H3K9me3-proximal proteins in wild-type mouse embryonic stem cells by ProtA-Turbo biotinylation

Wild-type mouse embryonic stem cells were permeabilized and incubated with an antibody against H3K9me3 or with control rabbit IgG, after which a Protein A–TurboID fusion bound the antibody and biotinylated nearby proteins. The SUV39H1 and SUV39H2 enzymes deposit H3K9me3 at pericentromeric major satellite repeats in mouse cells. These cells were the wild-type counterpart to a Suv39h1/2 double knockout line.

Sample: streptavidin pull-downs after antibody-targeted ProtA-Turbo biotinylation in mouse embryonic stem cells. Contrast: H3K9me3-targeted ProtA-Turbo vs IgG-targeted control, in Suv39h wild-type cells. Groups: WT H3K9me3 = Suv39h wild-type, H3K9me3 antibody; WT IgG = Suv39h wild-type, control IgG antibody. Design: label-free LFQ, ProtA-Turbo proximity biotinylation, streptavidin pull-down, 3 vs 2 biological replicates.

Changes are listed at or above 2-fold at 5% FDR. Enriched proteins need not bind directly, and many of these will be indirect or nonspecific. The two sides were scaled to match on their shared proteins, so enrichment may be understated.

Of 1878 proteins compared, 115 were enriched.

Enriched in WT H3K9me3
{"gene name": "Znf518a", "protein": "Zinc finger protein 518A", "fold": "17x"}
{"gene name": "Kmt5c", "protein": "Histone-lysine N-methyltransferase KMT5C", "fold": "13x"}
{"gene name": "Sgo1", "protein": "Shugoshin 1", "fold": "9.9x"}
{"gene name": "Hells", "protein": "Lymphocyte-specific helicase", "fold": "7.7x"}
{"gene name": "Adnp2", "protein": "Activity-dependent neuroprotector homeobox protein 2", "fold": "7.5x"}
{"gene name": "Phf11", "protein": "PHD finger protein 11", "fold": "6.6x"}
{"gene name": "Bend3", "protein": "BEN domain-containing protein 3", "fold": "6.4x"}
{"gene name": "Ticrr", "protein": "Treslin", "fold": "6.1x"}
{"gene name": "Rlf", "protein": "Rearranged L-myc fusion sequence", "fold": "5.9x"}
{"gene name": "Orc3", "protein": "Origin recognition complex subunit 3", "fold": "5.6x"}
{"gene name": "Orc1", "protein": "Origin recognition complex subunit 1", "fold": "5.1x"}
{"gene name": "Zmym3", "protein": "Zinc finger MYM-type protein 3", "fold": "4.7x"}
{"gene name": "Nsd2", "protein": "Histone-lysine N-methyltransferase NSD2", "fold": "4.6x"}
{"gene name": "Resf1", "protein": "Retroelement silencing factor 1", "fold": "4.6x"}
{"gene name": "Ahdc1", "protein": "Transcription factor Gibbin", "fold": "4.4x"}
{"gene name": "Cdyl2", "protein": "Chromodomain Y-like protein 2", "fold": "4.3x"}
{"gene name": "Gm14305", "protein": "Novel KRAB box and zinc finger, C2H2 type domain containing protein", "fold": "4.2x"}
{"gene name": "Smchd1", "protein": "Structural maintenance of chromosomes flexible hinge domain-containing protein 1", "fold": "4.1x"}
{"gene name": "Zmym4", "protein": "Zinc finger MYM-type protein 4", "fold": "4x"}
{"gene name": "LRWD1", "protein": "Leucine-rich repeat and WD repeat-containing protein 1", "fold": "4x"}
{"gene name": "Mtbp", "protein": "Mdm2-binding protein", "fold": "3.9x"}
{"gene name": "Zfp57", "protein": "Zinc finger protein 57", "fold": "3.9x"}
{"gene name": "Mis18bp1", "protein": "Mis18-binding protein 1", "fold": "3.8x"}
{"gene name": "Suv39h1", "protein": "Histone-lysine N-methyltransferase SUV39H1", "fold": "3.8x"}
{"gene name": "Nipbl", "protein": "Nipped-B-like protein", "fold": "3.7x"}
{"gene name": "Atad2", "protein": "ATPase family AAA domain-containing protein 2", "fold": "3.7x"}
{"gene name": "Orc4", "protein": "Origin recognition complex subunit 4", "fold": "3.6x"}
{"gene name": "Pogz", "protein": "Pogo transposable element with ZNF domain", "fold": "3.5x"}
{"gene name": "Orc5", "protein": "Origin recognition complex subunit 5", "fold": "3.5x"}
{"gene name": "Nsd1", "protein": "Histone-lysine N-methyltransferase, H3 lysine-36 specific", "fold": "3.5x"}
{"gene name": "Tasor2", "protein": "Protein TASOR 2", "fold": "3.4x"}
{"gene name": "Znf280c", "protein": "Zinc finger protein 280C", "fold": "3.4x"}
{"gene name": "Phf20", "protein": "PHD finger protein 20", "fold": "3.4x"}
{"gene name": "Zfp280d", "protein": "Zinc finger protein 280D", "fold": "3.3x"}
{"gene name": "Zfp292", "protein": "Zinc finger protein 292", "fold": "3.3x"}
{"gene name": "Mis18a", "protein": "Protein Mis18-alpha", "fold": "3.2x"}
{"gene name": "Gtf3c1", "protein": "General transcription factor 3C polypeptide 1", "fold": "3.2x"}
{"gene name": "Cdca8", "protein": "Borealin", "fold": "3.2x"}
{"gene name": "Champ1", "protein": "Chromosome alignment-maintaining phosphoprotein 1", "fold": "3.1x"}
{"gene name": "Trip12", "protein": "E3 ubiquitin-protein ligase TRIP12", "fold": "3.1x"}
{"gene name": "Lcor", "protein": "Ligand dependent nuclear receptor corepressor", "fold": "3.1x"}
{"gene name": "Zmym2", "protein": "Zinc finger MYM-type protein 2", "fold": "3.1x"}
{"gene name": "Kif20a", "protein": "Kinesin-like protein KIF20A", "fold": "3x"}
{"gene name": "Znf462", "protein": "Zinc finger protein 462", "fold": "3x"}
{"gene name": "Atrx", "protein": "Transcriptional regulator ATRX", "fold": "3x"}
{"gene name": "Atad5", "protein": "ATPase family AAA domain-containing protein 5", "fold": "2.9x"}
{"gene name": "Cenpc", "protein": "Centromere protein C", "fold": "2.9x"}
{"gene name": "Esco1", "protein": "N-acetyltransferase ESCO1", "fold": "2.9x"}
{"gene name": "Nr5a2", "protein": "Nuclear receptor subfamily 5 group A member 2", "fold": "2.9x"}
{"gene name": "Znf518b", "protein": "Zinc finger protein 518B", "fold": "2.8x"}
{"gene name": "Wiz", "protein": "Protein Wiz", "fold": "2.8x"}
{"gene name": "Mphosph8", "protein": "M-phase phosphoprotein 8", "fold": "2.7x"}
{"gene name": "Gm6710", "protein": "Predicted gene 14391", "fold": "2.7x"}
{"gene name": "Dnmt3a", "protein": "DNA (cytosine-5)-methyltransferase 3A", "fold": "2.7x"}
{"gene name": "Sgo2a", "protein": "Shugoshin 2A", "fold": "2.7x"}
{"gene name": "Cdca7l", "protein": "Cell division cycle-associated 7-like protein", "fold": "2.6x"}
{"gene name": "Nlrp4f", "protein": "NACHT, LRR and PYD domains-containing protein 4F", "fold": "2.6x"}
{"gene name": "Bnc2", "protein": "Zinc finger protein basonuclin-2", "fold": "2.6x"}
{"gene name": "Rex2", "protein": "Reduced expression 2", "fold": "2.6x"}
{"gene name": "Orc2", "protein": "Origin recognition complex subunit 2", "fold": "2.6x"}
{"gene name": "Arhgap11a", "protein": "Rho GTPase-activating protein 11A", "fold": "2.6x"}
{"gene name": "Tasor", "protein": "Protein TASOR", "fold": "2.6x"}
{"gene name": "Suv39h2", "protein": "Histone-lysine N-methyltransferase SUV39H2", "fold": "2.6x"}
{"gene name": "Nr0b1", "protein": "Nuclear receptor subfamily 0 group B member 1", "fold": "2.5x"}
{"gene name": "Cbx5", "protein": "Chromobox protein homolog 5", "fold": "2.5x"}
{"gene name": "Smc5", "protein": "Structural maintenance of chromosomes protein 5", "fold": "2.5x"}
{"gene name": "Mga", "protein": "MAX gene-associated protein", "fold": "2.5x"}
{"gene name": "Brd1", "protein": "Bromodomain-containing protein 1", "fold": "2.5x"}
{"gene name": "Atad2b", "protein": "ATPase family, AAA domain containing 2B", "fold": "2.5x"}
{"gene name": "Jade1", "protein": "Protein Jade-1", "fold": "2.5x"}
{"gene name": "Incenp", "protein": "Inner centromere protein", "fold": "2.5x"}
{"gene name": "Esco2", "protein": "N-acetyltransferase ESCO2", "fold": "2.5x"}
{"gene name": "Top2b", "protein": "DNA topoisomerase 2-beta", "fold": "2.4x"}
{"gene name": "Top2a", "protein": "DNA topoisomerase 2-alpha", "fold": "2.4x"}
{"gene name": "Jarid2", "protein": "Protein Jumonji", "fold": "2.4x"}
{"gene name": "Hp1bp3", "protein": "Heterochromatin protein 1-binding protein 3", "fold": "2.4x"}
{"gene name": "Smc6", "protein": "Structural maintenance of chromosomes protein 6", "fold": "2.4x"}
{"gene name": "Ehmt1", "protein": "Histone-lysine N-methyltransferase EHMT1", "fold": "2.3x"}
{"gene name": "Aurkb", "protein": "Aurora kinase B", "fold": "2.3x"}
{"gene name": "Rfc2", "protein": "Replication factor C subunit 2", "fold": "2.3x"}
{"gene name": "Mtf2", "protein": "Metal-response element-binding transcription factor 2", "fold": "2.3x"}
{"gene name": "Arid5b", "protein": "AT-rich interactive domain-containing protein 5B", "fold": "2.3x"}
{"gene name": "Acd", "protein": "Adrenocortical dysplasia protein", "fold": "2.3x"}
{"gene name": "Kansl1", "protein": "KAT8 regulatory NSL complex subunit 1", "fold": "2.3x"}
{"gene name": "Brca1", "protein": "Breast cancer type 1 susceptibility protein homolog", "fold": "2.2x"}
{"gene name": "Chd7", "protein": "Chromodomain-helicase-DNA-binding protein 7", "fold": "2.2x"}
{"gene name": "Lrp2", "protein": "Low-density lipoprotein receptor-related protein 2", "fold": "2.2x"}
{"gene name": "Hnrnph2", "protein": "Heterogeneous nuclear ribonucleoprotein H2", "fold": "2.2x"}
{"gene name": "Bard1", "protein": "BRCA1-associated RING domain protein 1", "fold": "2.2x"}
{"gene name": "Nacc1", "protein": "Nucleus accumbens-associated protein 1", "fold": "2.2x"}
{"gene name": "Dnmt3b", "protein": "DNA (cytosine-5)-methyltransferase 3B", "fold": "2.2x"}
{"gene name": "Smc4", "protein": "Structural maintenance of chromosomes protein 4", "fold": "2.1x"}
{"gene name": "Baz2a", "protein": "Bromodomain adjacent to zinc finger domain protein 2A", "fold": "2.1x"}
{"gene name": "Prdm2", "protein": "PR domain zinc finger protein 2", "fold": "2.1x"}
{"gene name": "Baz1b", "protein": "Tyrosine-protein kinase BAZ1B", "fold": "2.1x"}
{"gene name": "Smarca5", "protein": "SWI/SNF-related matrix-associated actin-dependent regulator of chromatin subfamily A member 5", "fold": "2.1x"}
{"gene name": "Wdhd1", "protein": "WD repeat and HMG-box DNA-binding protein 1", "fold": "2.1x"}
{"gene name": "Rfc4", "protein": "Replication factor C subunit 4", "fold": "2.1x"}
{"gene name": "Gtf3c3", "protein": "General transcription factor IIIC, polypeptide 3", "fold": "2.1x"}
{"gene name": "Cdc23", "protein": "Cell division cycle protein 23 homolog", "fold": "2.1x"}
{"gene name": "Ppm1d", "protein": "Protein phosphatase 1D", "fold": "2.1x"}
{"gene name": "Brca2", "protein": "Breast cancer type 2 susceptibility protein homolog", "fold": "2x"}
{"gene name": "Zdbf2", "protein": "DBF4-type zinc finger-containing protein 2 homolog", "fold": "2x"}
{"gene name": "Blm", "protein": "RecQ-like DNA helicase BLM", "fold": "2x"}
{"gene name": "Naa40", "protein": "N-alpha-acetyltransferase 40", "fold": "2x"}
{"gene name": "Cdca7", "protein": "Cell division cycle-associated protein 7", "fold": "2x"}
{"gene name": "Adnp", "protein": "Activity-dependent neuroprotector homeobox protein", "fold": "2x"}

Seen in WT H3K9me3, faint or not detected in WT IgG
{"gene name": "Yeats2", "description": "YEATS domain-containing protein 2", "replicates detected": "3/3"}
{"gene name": "Inpp4a", "description": "Inositol polyphosphate-4-phosphatase type I A", "replicates detected": "3/3"}
{"gene name": "Slf2", "description": "SMC5-SMC6 complex localization factor protein 2", "replicates detected": "3/3"}
{"gene name": "Casz1", "description": "Zinc finger protein castor homolog 1", "replicates detected": "3/3"}
{"gene name": "Atf7ip2", "description": "Activating transcription factor 7-interacting protein 2", "replicates detected": "3/3"}
{"gene name": "Acbd5", "description": "Acyl-CoA-binding domain-containing protein 5", "replicates detected": "3/3"}
{"gene name": "Zswim3", "description": "Zinc finger SWIM domain-containing protein 3", "replicates detected": "3/3"}
{"gene name": "Lrif1", "description": "Ligand-dependent nuclear receptor-interacting factor 1", "replicates detected": "3/3"}

Suv39h1 and HP1α (Cbx5) are enriched, together with the H4K20 methyltransferase Kmt5c that is recruited to pericentric heterochromatin. Several origin recognition complex subunits (Orc1, Orc3, Orc4, Orc5) and their heterochromatin adaptor Lrwd1 are also enriched. The KRAB zinc finger Zfp57 and Resf1, both linked to silencing of imprinted loci or retroelements, point to H3K9me3 outside pericentromeres too.